# Anionic metabolites in human MOLM-13 leukemia cells engineered with degradable SETD1A, vehicle-treated

These are vehicle-treated (DMSO, 24 h) MOLM-13 human acute myeloid leukemia cells. The cells carry an FKBP12(F36V)-tagged SETD1A that can be degraded on demand with dTAG-13. Polar anionic metabolites were measured by capillary electrophoresis time-of-flight mass spectrometry in negative ion mode. This covers organic acids, sugar phosphates, nucleotides and cofactors.

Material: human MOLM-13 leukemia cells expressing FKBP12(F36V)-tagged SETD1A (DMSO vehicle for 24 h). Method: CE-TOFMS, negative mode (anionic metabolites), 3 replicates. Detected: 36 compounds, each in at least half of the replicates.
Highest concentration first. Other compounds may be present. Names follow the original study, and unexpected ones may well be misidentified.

Rank	Metabolite
1	Lactic acid
2	ATP
3	Glycerol 3-phosphate
4	UTP
5	Citric acid
6	5-Oxoproline
7	GTP
8	Malic acid
9	ADP
10	CTP
11	UDP-glucose
12	UDP-N-acetylglucosamine
13	Succinic acid
14	UDP
15	NAD+
16	Ribose 5-phosphate
17	Fructose 1,6-bisphosphate
18	4-Acetylbutyric acid
19	Fumaric acid
20	Glucose 6-phosphate
21	GDP
22	Threonic acid
23	Malonic acid
24	2-Hydroxyglutaric acid
25	Hexanoic acid
26	N-Acetylglutamic acid
27	AMP
28	cis-Aconitic acid
29	UMP
30	3-Phosphoglyceric acid
31	Pantothenic acid
32	CDP
33	UDP-glucuronic acid
34	Azelaic acid
35	PRPP
36	Acetyl-CoA

Lactate leads the list, as expected for glycolytic leukemia cells. Nucleoside triphosphates such as ATP and UTP, glycerol 3-phosphate and citrate follow. ATP far exceeds ADP and AMP, which indicates a high energy charge in these cultured cells.